== Effect of the N-myristoyltransferase inhibitor IMP1088 on the membrane proteome of human SHEP21N neuroblastoma cells ==

N-myristoyltransferases (NMT1 and NMT2) attach the 14-carbon fatty acid myristate to an N-terminal glycine of many proteins, and this often helps anchor them to membranes. IMP1088 is a potent inhibitor of both enzymes and is being explored as an anti-cancer drug. SHEP21N neuroblastoma cells received 50 nM IMP1088 or the DMSO vehicle for 18 hours. Membrane proteins were then enriched by Triton X-114 phase separation.

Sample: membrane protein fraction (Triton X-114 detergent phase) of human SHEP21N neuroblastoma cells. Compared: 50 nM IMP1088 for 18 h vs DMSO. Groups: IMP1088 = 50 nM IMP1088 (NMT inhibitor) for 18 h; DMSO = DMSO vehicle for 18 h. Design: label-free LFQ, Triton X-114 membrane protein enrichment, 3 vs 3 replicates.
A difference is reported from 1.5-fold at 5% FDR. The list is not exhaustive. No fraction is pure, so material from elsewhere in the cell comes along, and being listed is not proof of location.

Of 3095 proteins tested, 6 were higher and 44 lower in “IMP1088” than in “DMSO”.

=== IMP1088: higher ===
VASN (Vasorin): 2x, 3/3 agree; PRDX4 (Peroxiredoxin-4): 2x, 3/3 agree; TFRC (Transferrin receptor protein 1): 1.9x, 3/3 agree; DHRS3 (Short-chain dehydrogenase/reductase 3): 1.6x, 3/3 agree; TMT1A (Thiol S-methyltransferase TMT1A): 1.6x, 3/3 agree; POU2F1 (POU domain, class 2, transcription factor 1): 1.6x, 3/3 agree.

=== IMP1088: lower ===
CDCA3 (Cell division cycle-associated protein 3): 5.2x, 2/2 agree; ABL2 (Tyrosine-protein kinase ABL2): 3.9x, 3/3 agree; F3 (Tissue factor): 3x, 3/3 agree; OGFRL1 (Opioid growth factor receptor-like protein 1): 2.6x, 3/3 agree; LYN (Tyrosine-protein kinase Lyn): 2.6x, 3/3 agree; KGD4 (Alpha-ketoglutarate dehydrogenase component 4): 2.5x, 3/3 agree; PAFAH2 (Platelet-activating factor acetylhydrolase 2, cytoplasmic): 2.3x, 3/3 agree; BAG5 (BAG family molecular chaperone regulator 5): 2.2x, 3/3 agree; DMAC1 (Distal membrane-arm assembly complex protein 1): 2.2x, 3/3 agree; NDUFAF4 (NADH dehydrogenase [ubiquinone] 1 alpha subcomplex assembly factor 4): 2.2x, 3/3 agree; NDUFAF3 (NADH dehydrogenase [ubiquinone] 1 alpha subcomplex assembly factor 3): 2.1x, 3/3 agree; ABCD3 (ATP-binding cassette sub-family D member 3): 2.1x, 3/3 agree; ARF6 (ADP-ribosylation factor 6): 2x, 3/3 agree; SUN1 (SUN domain-containing protein 1): 2x, 3/3 agree; CHMP6 (Charged multivesicular body protein 6): 2x, 3/3 agree; UGCG (Ceramide glucosyltransferase): 2x, 2/2 agree; CYRIB (CYFIP-related Rac1 interactor B): 2x, 3/3 agree; LAMTOR1 (Ragulator complex protein LAMTOR1): 2x, 3/3 agree; RSPRY1 (RING finger and SPRY domain-containing protein 1): 1.9x, 3/3 agree; ARF1/ARF3 (ADP-ribosylation factor 1): 1.9x, 3/3 agree; YES1 (Tyrosine-protein kinase Yes): 1.9x, 3/3 agree; ARL1 (ADP-ribosylation factor-like protein 1): 1.9x, 3/3 agree; GNAI1 (Guanine nucleotide-binding protein G(i) subunit alpha-1): 1.8x, 3/3 agree; PPM1G (Protein phosphatase 1G): 1.8x, 3/3 agree.
PLGRKT (Plasminogen receptor (KT)): 1.7x, 3/3 agree; NIBAN2 (Protein Niban 2): 1.7x, 3/3 agree; GNAI3 (Guanine nucleotide-binding protein G(i) subunit alpha-3): 1.7x, 3/3 agree; ARF5 (ADP-ribosylation factor 5): 1.7x, 3/3 agree; NDUFS7 (NADH dehydrogenase [ubiquinone] iron-sulfur protein 7, mitochondrial): 1.7x, 3/3 agree; SRC (Proto-oncogene tyrosine-protein kinase Src): 1.7x, 3/3 agree; ARF4 (ADP-ribosylation factor 4): 1.6x, 3/3 agree; FLOT2 (Flotillin-2): 1.6x, 3/3 agree; LAMTOR4 (Ragulator complex protein LAMTOR4): 1.6x, 3/3 agree; HCCS (Holocytochrome c-type synthase): 1.6x, 3/3 agree; PXMP2 (Peroxisomal membrane protein 2): 1.6x, 3/3 agree; ARL5B (ADP-ribosylation factor-like protein 5B): 1.6x, 3/3 agree; NOCT (Nocturnin): 1.6x, 3/3 agree; GNAI2 (Guanine nucleotide-binding protein G(i) subunit alpha-2): 1.6x, 3/3 agree; MEAK7 (MTOR-associated protein MEAK7): 1.6x, 3/3 agree; PRKAA1 (5'-AMP-activated protein kinase catalytic subunit alpha-1): 1.6x, 3/3 agree; DEGS1 (Sphingolipid delta(4)-desaturase DES1): 1.5x, 3/3 agree; SERPINE1 (Plasminogen activator inhibitor 1): 1.5x, 3/3 agree; PSMC1 (26S proteasome regulatory subunit 4): 1.5x, 3/3 agree; FLOT1 (Flotillin-1): 1.5x, 3/3 agree.

Many of the proteins that fall are known N-myristoylated proteins: the tyrosine kinases LYN, YES1 and ABL2, the small GTPases ARF1, ARF5, ARF6 and ARL1, the G-protein subunits GNAI1 and GNAI3, LAMTOR1 and CHMP6. This fits a loss of myristate-dependent membrane anchoring. Because only a membrane-enriched fraction was measured, a lower level may mean that a protein has left the membrane rather than been degraded. The complex I assembly factors NDUFAF3, NDUFAF4 and DMAC1 and the complex I subunit NDUFS7 are also lower.